Homo sapiens SAMD14 – Sterile alpha motif domain-containing protein 14

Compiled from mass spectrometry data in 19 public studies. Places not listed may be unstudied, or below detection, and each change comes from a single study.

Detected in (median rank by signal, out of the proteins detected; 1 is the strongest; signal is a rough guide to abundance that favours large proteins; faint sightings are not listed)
platelets: rank 1200 of 3500 (5 studies, 900 to 1700)
blood platelets: rank 1800 of 3700 (2 studies, 1500 to 2000)
iPSC-derived cortical neurons: rank 2700 of 4600 (1 study)
iPSC-derived neurons: rank 3700 of 7600 (2 studies, 2800 to 4500)
peripheral blood mononuclear cells: rank 3900 of 6600 (1 study)
hippocampus: rank 3600 of 5300 (1 study)
iPSC-derived dopaminergic neurons: rank 5300 of 8800 (1 study)
prefrontal cortex: rank 5400 of 8500 (1 study)

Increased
day 7 of neuronal induction vs undifferentiated iPSCs — human iPSC-derived cells carrying doxycycline-inducible NGN2, cultured feeder-free — quantified only in Day 7 neurons (n=3)
day 14 of neuronal induction vs undifferentiated iPSCs — human iPSC-derived cells carrying doxycycline-inducible NGN2, cultured feeder-free — quantified only in Day 14 neurons (n=3)
day 10 of neuronal differentiation vs undifferentiated iPSCs — human KOLF2.1J iPSCs differentiated into neurons in culture — quantified only in day 10 (n=5)
day 14 of neuronal differentiation vs undifferentiated iPSCs — human KOLF2.1J iPSCs differentiated into neurons in culture — quantified only in day 14 (n=5)
day 21 of neuronal differentiation vs undifferentiated iPSCs — human KOLF2.1J iPSCs differentiated into neurons in culture — quantified only in day 21 (n=5)
day 28 of neuronal differentiation vs undifferentiated iPSCs — human KOLF2.1J iPSCs differentiated into neurons in culture — quantified only in day 28 (n=5)

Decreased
H1N1 (MOI 5, 5 days) vs mock infection — human iPSC-derived (KOLF2.1J) neurons differentiated for 21 days — 1.8x (n=3)
HSV-1 (MOI 0.1, 5 days) vs mock infection — human iPSC-derived (KOLF2.1J) neurons differentiated for 21 days — 2.7x (n=3)
HSV-1 (MOI 1, 5 days) vs mock infection — human iPSC-derived (KOLF2.1J) neurons differentiated for 21 days — 2.6x (n=3)

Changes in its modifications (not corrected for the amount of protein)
S108 phosphorylation (Q8IZD0): CRP-XL (10 µg/ml, 5 min) vs resting — washed blood platelets from healthy adult volunteers — 1.4x lower (n=5)
S108 phosphorylation (Q8IZD0): 10% serum (10 min) vs untreated — human ML-1 cells — 2.9x lower (n=4)
S108 and/or S117 phosphorylation (Q8IZD0): SCF (30 min) vs untreated — human skin-derived mast cells cultured from skin — quantified only in SCF 30 min (n=3)
S108 and/or S117 phosphorylation (Q8IZD0): SCF (30 min) vs untreated — human skin-derived mast cells cultured from foreskin tissue — quantified only in SCF 30 min (n=3)
S117 phosphorylation (Q8IZD0): CRP-XL (10 µg/ml, 5 min) vs resting — washed blood platelets from healthy adult volunteers — 2.4x lower (n=5)
S130 phosphorylation (Q8IZD0): 10% serum (10 min) vs untreated — human ML-1 cells — 4.7x lower (n=4)
S147 phosphorylation (Q8IZD0): CRP-XL (10 µg/ml, 5 min) vs resting — washed blood platelets from healthy adult volunteers — 1.5x lower (n=5)
S151 phosphorylation (Q8IZD0): 8 days vs 0 min of differentiation — human pluripotent stem cells differentiating into cerebral organoids — 1.5x higher (n=4)
S153 phosphorylation (Q8IZD0): CRP-XL (10 µg/ml, 5 min) vs resting — washed blood platelets from healthy adult volunteers — 2.1x lower (n=5)
S165 phosphorylation (Q8IZD0): CRP-XL (10 µg/ml, 5 min) vs resting — washed blood platelets from healthy adult volunteers — 5.6x lower (n=5)
S173 phosphorylation (Q8IZD0): CRP-XL (10 µg/ml, 5 min) vs resting — washed blood platelets from healthy adult volunteers — 1.5x lower (n=5)
S179 phosphorylation (Q8IZD0): SCF (8 min) vs untreated — human skin-derived mast cells cultured from skin — 1.6x higher (n=3)
S179 phosphorylation (Q8IZD0): SCF (8 min) vs untreated — human skin-derived mast cells cultured from foreskin tissue — 1.6x higher (n=3)
S267 phosphorylation (Q8IZD0): CRP-XL (10 µg/ml, 5 min) vs resting — washed blood platelets from healthy adult volunteers — 2.5x higher (n=5)
S267 phosphorylation (Q8IZD0): SCF (30 min) vs untreated — human skin-derived mast cells cultured from skin — 2.7x higher (n=3)
S267 phosphorylation (Q8IZD0): SCF (30 min) vs untreated — human skin-derived mast cells cultured from foreskin tissue — 2.7x higher (n=3)
S288 phosphorylation (Q8IZD0): CRP-XL (10 µg/ml, 5 min) vs resting — washed blood platelets from healthy adult volunteers — 1.7x higher (n=5)
S84 phosphorylation (Q8IZD0): SCF (8 min) vs untreated — human skin-derived mast cells cultured from skin — quantified only in SCF 8 min (n=3)
S84 phosphorylation (Q8IZD0): SCF (30 min) vs untreated — human skin-derived mast cells cultured from skin — quantified only in SCF 30 min (n=3)
S84 phosphorylation (Q8IZD0): SCF (8 min) vs untreated — human skin-derived mast cells cultured from foreskin tissue — quantified only in SCF 8 min (n=3)
S84 phosphorylation (Q8IZD0): SCF (30 min) vs untreated — human skin-derived mast cells cultured from foreskin tissue — quantified only in SCF 30 min (n=3)
S88 phosphorylation (Q8IZD0): SCF (30 min) vs untreated — human skin-derived mast cells cultured from skin — quantified only in SCF 30 min (n=3)
S88 phosphorylation (Q8IZD0): SCF (30 min) vs untreated — human skin-derived mast cells cultured from foreskin tissue — quantified only in SCF 30 min (n=3)
S92 phosphorylation (Q8IZD0): SCF (30 min) vs untreated — human skin-derived mast cells cultured from skin — quantified only in SCF 30 min (n=3)
S92 phosphorylation (Q8IZD0): SCF (30 min) vs untreated — human skin-derived mast cells cultured from foreskin tissue — quantified only in SCF 30 min (n=3)